# SAOUHSC_01990 (Amino acid ABC transporter, ATP-binding protein, putative) in Staphylococcus aureus [Q2FX87]

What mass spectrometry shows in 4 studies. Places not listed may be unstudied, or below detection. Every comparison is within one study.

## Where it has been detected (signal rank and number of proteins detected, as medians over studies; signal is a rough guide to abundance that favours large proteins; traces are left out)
• cultured cells: #840 of 1500 (3 studies, 820 to 880)

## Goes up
• ciprofloxacin-resistant Staphylococcus aureus (strain NCTC 8325 background) vs ciprofloxacin-sensitive Staphylococcus aureus (strain NCTC 8325 background) | ciprofloxacin-resistant vs ciprofloxacin-sensitive strain, both in TSB medium | 2.3× (n=3)
• Staphylococcus aureus NCTC 8325 cultures in stationary growth phase | 3.13 µM I16 vs DMSO, stationary phase | 1.6× (n=3)

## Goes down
• Staphylococcus aureus cultures exposed to acidic DMEM | stp deletion vs wild type | 1.5× (n=4)
• Staphylococcus aureus USA300 JE2 strains grown in Mueller-Hinton broth | monensin-resistant mutant 2 vs susceptible parent strain | 2× (n=2)
• Staphylococcus aureus USA300 JE2 strains grown in Mueller-Hinton broth | monensin-resistant mutant 3 vs susceptible parent strain | 2.1× (n=2)
• Staphylococcus aureus USA300 JE2 strains grown in Mueller-Hinton broth | monensin-resistant mutant 4 vs susceptible parent strain | 2.4× (n=2)